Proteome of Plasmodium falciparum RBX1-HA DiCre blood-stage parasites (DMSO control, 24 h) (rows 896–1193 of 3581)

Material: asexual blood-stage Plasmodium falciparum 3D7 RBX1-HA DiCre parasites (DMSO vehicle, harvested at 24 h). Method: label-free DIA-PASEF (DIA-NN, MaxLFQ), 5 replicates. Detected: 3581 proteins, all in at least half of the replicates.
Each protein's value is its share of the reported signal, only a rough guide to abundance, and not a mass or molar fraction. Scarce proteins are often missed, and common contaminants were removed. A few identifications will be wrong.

rank,gene,description,amount (ppm),found_in
896,PF3D7_1474600,"Vacuole membrane protein 1, putative",160,5/5
897,PF3D7_0409400,Chaperone protein DnaJ,160,5/5
898,PF3D7_1437000,"N-acetyltransferase, GNAT family, putative",160,5/5
899,PF3D7_1361100,Protein transport protein Sec24A,160,5/5
900,UCH54,Ubiquitin carboxyl-terminal hydrolase UCH54,160,5/5
901,PF3D7_1455400,Hemolysin III,160,5/5
902,PF3D7_0924700,"Splicing factor 3A subunit 3, putative",160,5/5
903,PF3D7_0710100,Uncharacterized protein,160,5/5
904,PF3D7_0316300.2,inorganic diphosphatase,150,5/5
905,PF3D7_0505700,Uncharacterized protein,150,5/5
906,MAL8P1.31,Anamorsin homolog,150,5/5
907,PF3D7_1315400,"Zinc finger (CCCH type) protein, putative",150,5/5
908,PF3D7_1458400,Aminodeoxychorismate lyase,150,5/5
909,PF3D7_1244600,ADP-ribosylation factor GTPase-activating protein,150,5/5
910,PF3D7_1455500,"AP-1 complex subunit gamma, putative",150,5/5
911,TMK,Thymidylate kinase,150,5/5
912,PF3D7_0420600,Uncharacterized protein,150,5/5
913,PF3D7_1133800,"RNA (Uracil-5-)methyltransferase, putative",150,5/5
914,PF3D7_1105300,Uncharacterized protein,150,5/5
915,AAT1,Putative amino acid transporter AAT1,150,5/5
916,PF3D7_1356300,"Ubiquitin-conjugating enzyme E2, putative",150,5/5
917,PF3D7_0627800,acetate--CoA ligase,150,5/5
918,PF3D7_0909300,Apoptosis-related protein,150,5/5
919,GAK,GTP:AMP phosphotransferase,150,5/5
920,PF3D7_1439000,Copper transport protein,150,5/5
921,PF3D7_0934700,"UBX domain-containing protein, putative",150,5/5
922,PF3D7_0925700,Histone deacetylase,150,5/5
923,PF3D7_0721400,"Rhoptry protein, putative",150,5/5
924,PF3D7_0217100,ATP synthase subunit alpha,150,5/5
925,PF3D7_1452000,Rhoptry neck protein 2,150,5/5
926,PF3D7_1474900,"Trailer hitch homolog, putative",150,5/5
927,PF3D7_0907000,Uncharacterized protein,150,5/5
928,PF3D7_1032500,Derlin,150,5/5
929,PF3D7_1412100,"Mini-chromosome maintenance complex-binding protein, putative",150,5/5
930,PF3D7_1216300,Signal recognition particle subunit SRP19,150,5/5
931,PF3D7_0904400,Signal peptidase complex subunit 3,150,5/5
932,PF3D7_0917600,RNA helicase,150,5/5
933,PF3D7_0905100,"Nucleoporin NUP221, putative",150,5/5
934,PF3D7_1333800,"Voldacs domain-containing protein, putative",150,5/5
935,PF3D7_1438500,"Cleavage and polyadenylation specificity factor subunit 3, putative",150,5/5
936,PF3D7_0700800,Pfmc-2TM Maurer's cleft two transmembrane protein,150,5/5
937,PF3D7_1116000,Rhoptry neck protein 4,150,5/5
938,PF3D7_1239800,Uncharacterized protein,150,5/5
939,PF3D7_0423500,Glideosome associated protein with multiple membrane spans 2,150,5/5
940,PF3D7_0323000,"Translation machinery-associated protein 7, putative",150,5/5
941,PF3D7_1143200,"DnaJ protein, putative",150,5/5
942,PF3D7_1471200,"Inorganic anion exchanger, inorganic anion antiporter",150,5/5
943,PF3D7_1202200,Mitochondrial phosphate carrier protein,150,5/5
944,PF3D7_0926400,"Monocarboxylate transporter, putative",150,5/5
945,PF3D7_0320100,Protein transport protein SEC22,150,5/5
946,PF3D7_0623500,Superoxide dismutase [Fe],150,5/5
947,PF3D7_1358100,"Sas10 domain-containing protein, putative",150,5/5
948,PF3D7_0203700,"Protein MAK16, putative",150,5/5
949,PF3D7_0521700,ATP-dependent RNA helicase,150,5/5
950,PF3D7_1352200,"U3 small nucleolar RNA-associated protein 15, putative",150,5/5
951,PF3D7_1131100,"Serpentine receptor, putative",150,5/5
952,PF3D7_1457400,Uncharacterized protein,150,5/5
953,PF3D7_1120400,"Alpha/beta hydrolase fold domain containing protein, putative",150,5/5
954,NMT,Glycylpeptide N-tetradecanoyltransferase,150,5/5
955,PF3D7_0205600,Uncharacterized protein,150,5/5
956,PF3D7_0725300,WD repeat-containing protein,150,5/5
957,Q8I415,,140,5/5
958,PF3D7_0610200,"RNA-binding protein 25, putative",140,5/5
959,PF3D7_1021500,ATP-dependent RNA helicase,140,5/5
960,PF3D7_1317000,"U4/U6.U5 tri-snRNP-associated protein 2, putative",140,5/5
961,PF3D7_1460600,Inner membrane complex sub-compartment protein 3,140,5/5
962,PF3D7_1367100,"U1 small nuclear ribonucleoprotein 70 kDa homolog, putative",140,5/5
963,PF3D7_0710200,Uncharacterized protein,140,5/5
964,PF3D7_0629100,nicotinate phosphoribosyltransferase,140,5/5
965,PF3D7_1323700,Glideosome associated protein with multiple membrane spans 1,140,5/5
966,PF3D7_1459600,ENTH domain-containing protein,140,5/5
967,PF3D7_1413900,"DnaJ protein, putative",140,5/5
968,PF3D7_1409400,COPI associated protein,140,5/5
969,PF3D7_0507600,"Protein CAF40, putative",140,5/5
970,PF3D7_0518500,RNA helicase,140,5/5
971,PF3D7_1030100,RNA helicase,140,5/5
972,PF3D7_1113100,Protein tyrosine phosphatase,140,5/5
973,PF3D7_1351800.2,Glutaredoxin domain-containing protein,140,5/5
974,PF3D7_1227800,"Elongator complex protein 3, putative",140,5/5
975,PF3D7_1016400,non-specific serine/threonine protein kinase,140,5/5
976,PF3D7_1420600,"Pantothenate kinase 1, putative",140,5/5
977,PF3D7_1014600,Transcriptional coactivator ADA2,140,5/5
978,PF3D7_1210600,Kelch domain-containing protein,140,5/5
979,PF3D7_1013100,"U3 small nucleolar RNA-associated protein 13, putative",140,5/5
980,LSM1,U6 snRNA-associated Sm-like protein LSm1,140,5/5
981,PF3D7_1305300,"Translational activator GCN1, putative",140,5/5
982,SODB,Superoxide dismutase [Fe],140,5/5
983,PF3D7_0914200,"Phospholipid or glycerol acyltransferase, putative",140,5/5
984,PF3D7_1304100,DNA ligase,140,5/5
985,CBP2,CX3CL1-binding protein 2,140,5/5
986,PF3D7_0305300,"Transporter, putative",140,5/5
987,PF3D7_0417500.1,Memo-like protein,140,5/5
988,PF3D7_1422700,Glutamic acid-rich protein,140,5/5
989,PF3D7_1449500,"AP2 domain transcription factor AP2-O5, putative",140,5/5
990,PF3D7_1103600,"Actin-like protein, putative",140,5/5
991,PF3D7_1457700,"Large ribosomal subunit nuclear export factor, putative",140,5/5
992,PF3D7_0618700,"Trafficking protein particle complex subunit 6A, putative",140,5/5
993,PF3D7_1406800,Glideosome associated protein with multiple membrane spans 3,140,5/5
994,PF3D7_1435500,Clathrin light chain,140,5/5
995,PF3D7_0622200,Threonylcarbamoyladenosine tRNA methylthiotransferase,140,5/5
996,PF3D7_0206700,Adenylosuccinate lyase,140,5/5
997,PF3D7_0410900,Uncharacterized protein,140,5/5
998,IscS,Cysteine desulfurase IscS,140,5/5
999,PF3D7_1118100,AP complex subunit sigma,140,5/5
1000,PF3D7_0630500,"Ribosome biogenesis protein YTM1, putative",140,5/5
1001,PF3D7_0410600,Hsp70 nucleotide exchange factor FES1,140,5/5
1002,PF3D7_1442100,"Replication factor A protein 3, putative",140,5/5
1003,PF3D7_0826100,HECT-type E3 ubiquitin transferase,140,5/5
1004,PF3D7_1103800,"CCR4-NOT transcription complex subunit 1, putative",140,5/5
1005,PF3D7_1407500,"Multifunctional methyltransferase subunit TRM112, putative",140,5/5
1006,PF3D7_0211200,Ras-related protein Rab-5A,130,5/5
1007,PF3D7_1124300,Uncharacterized protein,130,5/5
1008,PF3D7_1371800,Uncharacterized protein,130,5/5
1009,PF3D7_0510500,DNA topoisomerase 1,130,5/5
1010,PF3D7_1037700,Enhancer of rudimentary homolog,130,5/5
1011,PF3D7_1366300,Uncharacterized protein,130,5/5
1012,PF3D7_1466900,Rhoptry protein,130,5/5
1013,PF3D7_1128000.1,Uncharacterized protein,130,5/5
1014,PF3D7_1143300,"DNA-directed RNA polymerases I and III subunit RPAC1, putative",130,5/5
1015,PF3D7_0702300,Sporozoite threonine and asparagine-rich protein,130,5/5
1016,PF3D7_1122400,Uncharacterized protein,130,5/5
1017,PF3D7_0527100,"Ubiquitin-conjugating enzyme E2 N, putative",130,5/5
1018,PF3D7_1134700,DNA-directed RNA polymerase subunit beta,130,5/5
1019,PF3D7_0506900,Rhomboid-like protease,130,5/5
1020,PF3D7_1310700,"RNA-binding protein, putative",130,5/5
1021,PF3D7_0528800,"Nucleolar preribosomal GTPase, putative",130,5/5
1022,PF3D7_0832200.1,Plasmodium RESA N-terminal domain-containing protein,130,5/5
1023,PF3D7_0205500,"DNA-directed RNA polymerase II 16 kDa subunit, putative",130,5/5
1024,PF3D7_1214100,"GPI ethanolamine phosphate transferase 3, putative",130,5/5
1025,PF3D7_0606500,"Polypyrimidine tract-binding protein, putative",130,5/5
1026,PF3D7_1112500,"RNA transcription, translation and transport factor protein, putative",130,5/5
1027,PF3D7_1111100,"Replication factor C subunit 5, putative",130,5/5
1028,ERD2,ER lumen protein-retaining receptor,130,5/5
1029,PF3D7_0415700,Uncharacterized protein,130,5/5
1030,PF3D7_1019000,"Eukaryotic translation initiation factor subunit eIF2A, putative",130,5/5
1031,PF3D7_1415000,Uracil-DNA glycosylase,130,5/5
1032,PF3D7_1104100,"Syntaxin, Qa-SNARE family",130,5/5
1033,PF3D7_0308900,"Splicing factor 3B subunit 1, putative",130,5/5
1034,PF3D7_1454200,Uncharacterized protein,130,5/5
1035,PF3D7_0714500,"Transcription elongation factor s-II, putative",130,5/5
1036,PF3D7_1333300,"Transmembrane emp24 domain-containing protein, putative",130,5/5
1037,PF3D7_0314100.1,"Vesicle transport v-SNARE protein, putative",130,5/5
1038,PF3D7_1446500,"Nucleoporin NUP313, putative",130,5/5
1039,APN1,Apurinic-apyrimidinic endonuclease 1,130,5/5
1040,PF3D7_1422800,"Actin-related protein, putative",130,5/5
1041,PF3D7_1021400,Transmembrane 9 superfamily member,130,5/5
1042,PF3D7_1238500,Uncharacterized protein,130,5/5
1043,PF3D7_1355300,"Histone-lysine N-methyltransferase, putative",130,5/5
1044,PF3D7_1249500,"Protein CutA, putative",130,5/5
1045,LytB,"4-hydroxy-3-methylbut-2-enyl diphosphate reductase, apicoplast",130,5/5
1046,PF3D7_0509400,DNA-directed RNA polymerase subunit,130,5/5
1047,PF3D7_0113200,Uncharacterized protein,130,5/5
1048,PF3D7_0404300,RanBD1 domain-containing protein,130,5/5
1049,PF3D7_0727800,"Cation transporting ATPase, putative",130,5/5
1050,PF3D7_0418500,Trafficking protein particle complex subunit,130,5/5
1051,PF3D7_0709500,Uncharacterized protein,130,5/5
1052,PF3D7_0108700,"Secreted ookinete protein, putative",130,5/5
1053,PF3D7_1406300,Glycerophosphodiester phosphodiesterase,130,5/5
1054,DDX31,ATP-dependent DNA helicase DDX31,130,5/5
1055,PF3D7_1146000,"Ribosome assembly protein 4, putative",130,5/5
1056,PF3D7_0305200,GRIP and coiled-coil domain-containing protein,130,5/5
1057,PF3D7_1317700,Uncharacterized protein,130,5/5
1058,PF3D7_1334800,MSP7-like protein,130,5/5
1059,EIF6,Eukaryotic translation initiation factor 6,120,5/5
1060,PF3D7_0832000,Stevor,120,5/5
1061,PF3D7_0912500,"SAP domain-containing protein, putative",120,5/5
1062,PF3D7_1466800,Uncharacterized protein,120,5/5
1063,PF3D7_1438600,Uncharacterized protein,120,5/5
1064,PF3D7_0518200,SWIB/MDM2 domain-containing protein,120,5/5
1065,PF3D7_0212500,Uncharacterized protein,120,5/5
1066,PF3D7_0302800,"RNA-binding protein, putative",120,5/5
1067,PF3D7_0519800,"EELM2 domain-containing protein, putative",120,5/5
1068,PF3D7_1120500,"tRNA nucleotidyltransferase, putative",120,5/5
1069,PF3D7_1113700,Lactoylglutathione lyase,120,5/5
1070,PF3D7_1032900,"RNA polymerase II-associated protein 1, putative",120,5/5
1071,PF3D7_0413500,"Serine/threonine-protein phosphatase PGAM5, mitochondrial",120,5/5
1072,PF3D7_0501800,Protein HIRA,120,5/5
1073,PF3D7_0602100,"ATP-dependent RNA helicase, putative",120,5/5
1074,PF3D7_1144500,SUMO-activating enzyme subunit 1,120,5/5
1075,PFC0760c,Protein PFC0760c,120,5/5
1076,PF14_0366,DNA primase small subunit,120,5/5
1077,PF3D7_1221200,Uncharacterized protein,120,5/5
1078,PF3D7_1358900,"GTP-binding protein, putative",120,5/5
1079,PF3D7_1474500,"Splicing factor 3A subunit 1, putative",120,5/5
1080,PF3D7_1322000,"Nucleoside-diphosphatase, putative",120,5/5
1081,PF3D7_1208900,"Protein phosphatase PPM11, putative",120,5/5
1082,PF3D7_1352700,"Intron-binding protein aquarius, putative",120,5/5
1083,PF3D7_1225700,"VAC14 domain-containing protein, putative",120,5/5
1084,PF3D7_1227600,Uncharacterized protein,120,5/5
1085,PF3D7_0723900,"RNA-binding protein, putative",120,5/5
1086,PF3D7_1315900,Exportin-T,120,5/5
1087,PF3D7_0106700,Small ribosomal subunit assembling AARP2 protein,120,5/5
1088,PF3D7_0312300,"26S proteasome regulatory subunit RPN12, putative",120,5/5
1089,PF3D7_0417300,"LETM1-like protein, putative",120,5/5
1090,PF3D7_0606600,WD repeat-containing protein,120,5/5
1091,PF3D7_1451200,Uncharacterized protein,120,5/5
1092,PF14_0444,Uncharacterized protein PF3D7_1446700,120,5/5
1093,PF3D7_1206700,"Eukaryotic translation initiation factor 5, putative",120,5/5
1094,PF3D7_1433300,"Chromatin assembly factor 1 P55 subunit, putative",120,5/5
1095,PF3D7_1108500,"Succinate--CoA ligase [ADP-forming] subunit alpha, mitochondrial",120,5/5
1096,PF3D7_1116400,Guanine nucleotide-exchange factor SEC12,120,5/5
1097,PF3D7_0730900,EMP1-trafficking protein,120,5/5
1098,PF3D7_1342800,phosphoenolpyruvate carboxykinase (ATP),120,5/5
1099,PF3D7_0522800,"Pre-mRNA-splicing factor BUD31, putative",120,5/5
1100,PF3D7_1229300,Rhoptry protein,120,5/5
1101,PF3D7_0415300,Cyclin-dependent kinase 2 homolog,120,5/5
1102,PF3D7_1407200,t-SNARE coiled-coil homology domain-containing protein,120,5/5
1103,PF3D7_1131000,"RNA-binding protein s1, putative",120,5/5
1104,PF3D7_0704200,"tRNA m5C-methyltransferase, putative",120,5/5
1105,GAP45,Glideosome-associated protein 45,120,5/5
1106,PF3D7_1303200.1,"SNARE protein, putative",120,5/5
1107,PF3D7_1343900,"U4/U6 small nuclear ribonucleoprotein PRP4, putative",120,5/5
1108,PF3D7_1229100,Multidrug resistance-associated protein 2,120,5/5
1109,PF3D7_1227700,Uncharacterized protein,120,5/5
1110,PF3D7_1345800,Uncharacterized protein,120,5/5
1111,PF3D7_1452700,"U1 snRNP-associated protein, putative",120,5/5
1112,PF3D7_1357700,"U3 small nucleolar RNA-associated protein 21, putative",120,5/5
1113,PF3D7_0701600,Pfmc-2TM Maurer's cleft two transmembrane protein,120,5/5
1114,PF3D7_0409600,"Replication protein A1, large subunit",120,5/5
1115,LSM5,U6 snRNA-associated Sm-like protein LSm5,120,5/5
1116,PF3D7_0323700,"U4/U6.U5 tri-snRNP-associated protein 1, putative",120,5/5
1117,PF3D7_1136800,"DnaJ protein, putative",120,5/5
1118,PF3D7_0504000,Cation transporting P-ATPase,120,5/5
1119,PF3D7_1234500,Uncharacterized protein,120,5/5
1120,PF3D7_0802300,"Periodic tryptophan protein 2, putative",120,5/5
1121,PF3D7_0310800,Uncharacterized protein,120,5/5
1122,APE1,DNA-(apurinic or apyrimidinic site) endonuclease,120,5/5
1123,PF3D7_1225600,Uncharacterized protein PF3D7_1225600,110,5/5
1124,PF3D7_0316500,"Kinetochore protein NUF2, putative",110,5/5
1125,PF3D7_1306900,"U1 small nuclear ribonucleoprotein A, putative",110,5/5
1126,PF3D7_0715800,"Drug/metabolite transporter DMT1, putative",110,5/5
1127,PF3D7_1231800,"Asparagine-rich protein, putative",110,5/5
1128,PF3D7_0527900,RNA helicase,110,5/5
1129,PF3D7_1451900,"Ribosome biogenesis protein TSR1, putative",110,5/5
1130,PF3D7_0504600,3-methyl-2-oxobutanoate dehydrogenase (2-methylpropanoyl-transferring),110,5/5
1131,PF3D7_1445200,ATP-dependent RNA helicase,110,5/5
1132,PF3D7_1004300,"E3 ubiquitin-protein ligase, putative",110,5/5
1133,PF3D7_1212100,"Peripheral plastid protein 1, putative",110,5/5
1134,PF3D7_1232300,"Cytochrome b5, putative",110,5/5
1135,PF3D7_1034000,"Sec1 family protein, putative",110,5/5
1136,PF3D7_0506100,"60S ribosomal subunit protein L24, putative",110,5/5
1137,PF3D7_1147300,Uncharacterized protein,110,5/5
1138,PF3D7_1215400,Uncharacterized protein,110,5/5
1139,PF3D7_0702900,"Centrin, putative",110,5/5
1140,PF3D7_0716000,"RNA-binding protein, putative",110,5/5
1141,PF3D7_1030000,"Transcription elongation factor SPT4, putative",110,5/5
1142,PF3D7_1426700,Phosphoenolpyruvate carboxylase,110,5/5
1143,PF3D7_1218200,Symplekin C-terminal domain-containing protein,110,5/5
1144,PF3D7_0810500,protein-serine/threonine phosphatase,110,5/5
1145,PF3D7_1371900,Uncharacterized protein,110,5/5
1146,PF3D7_1245100,"Kinesin-13, putative",110,5/5
1147,PF3D7_0512200,Glutathione synthetase,110,5/5
1148,PF3D7_1234900,CHCH domain-containing protein,110,5/5
1149,PF3D7_1447200,Transcription initiation factor IIF subunit alpha,110,5/5
1150,LSM4,U6 snRNA-associated Sm-like protein LSm4,110,5/5
1151,PF3D7_1446900,"Glutaminyl-peptide cyclotransferase, putative",110,5/5
1152,PF3D7_1358500,"Zinc finger protein, putative",110,5/5
1153,PF3D7_1129600,"Phosphatidylinositol-4-phosphate 5-kinase, putative",110,4/5
1154,PF3D7_0320500,nicotinamidase,110,5/5
1155,PF3D7_0412000,"LITAF-like zinc finger protein, putative",110,5/5
1156,PF3D7_1361600,"Fe-S assembly protein IscX, putative",110,5/5
1157,PFD1115c,Uncharacterized protein PFD1115c,110,5/5
1158,PF3D7_0209400,Sugar phosphate phosphatase,110,5/5
1159,PF3D7_1309300,"U4/U6 small nuclear ribonucleoprotein PRP3, putative",110,5/5
1160,PF3D7_0905800,TFIIS N-terminal domain-containing protein,110,5/5
1161,PF3D7_1230800,"Pre-mRNA-splicing regulator, putative",110,5/5
1162,PF3D7_1003600,"Inner membrane complex protein 1c, putative",110,5/5
1163,PF3D7_1221900,Uncharacterized protein,110,5/5
1164,PF3D7_0615600,"Zinc finger protein, putative",110,5/5
1165,PF3D7_1324400,"PRELI domain-containing protein, putative",110,5/5
1166,PF3D7_1359600,K Homology domain-containing protein,110,5/5
1167,PF3D7_1415400,Btz domain-containing protein,110,5/5
1168,PF3D7_0625400,Uncharacterized protein,110,5/5
1169,PF3D7_1326400,Translation initiation factor eIF2B subunit gamma,110,5/5
1170,PF3D7_1134200,Ribosomal RNA-processing protein 12-like conserved domain-containing protein,110,5/5
1171,PF3D7_1329500,Uncharacterized protein,110,5/5
1172,PF3D7_0403200,"Pre-mRNA splicing factor, putative",110,5/5
1173,PF3D7_1206800,Uncharacterized protein,110,5/5
1174,PF3D7_1125900,"XTBD domain-containing protein, putative",110,5/5
1175,PF3D7_1478600,EMP1-trafficking protein,110,5/5
1176,PF3D7_1001600,Exported lipase 2,110,5/5
1177,PF3D7_1214400,ER membrane protein complex subunit 6,110,5/5
1178,PF3D7_1111300,"Protein transport protein BOS1, putative",110,5/5
1179,PF3D7_1439700,Leucine carboxyl methyltransferase 1,110,5/5
1180,PF3D7_1448600,"SNARE protein, putative",110,5/5
1181,PF3D7_1121700,Protein GCN20,110,5/5
1182,PF3D7_0910900,DNA primase large subunit,110,5/5
1183,PF3D7_1463300,DNA polymerase alpha subunit B,110,5/5
1184,PF3D7_1032800,Leucine-rich repeat protein,110,5/5
1185,PF3D7_0620500,Cleavage stimulation factor 50 kDa subunit,110,5/5
1186,PF3D7_1140800,CID domain-containing protein,100,5/5
1187,PF3D7_1241200,Uncharacterized protein,100,5/5
1188,PF3D7_1133200,Erythrocyte membrane protein pfemp3,100,5/5
1189,PF3D7_1447800,"Calponin homology domain-containing protein, putative",100,5/5
1190,PF3D7_1471400,Diacylglycerol kinase,100,5/5
1191,PF3D7_1325400,Malaria antigen,100,5/5
1192,PF3D7_1330300,"DnaJ protein, putative",100,5/5
1193,PF3D7_0510100,KHDC4/BBP-like KH-domain type I domain-containing protein,100,5/5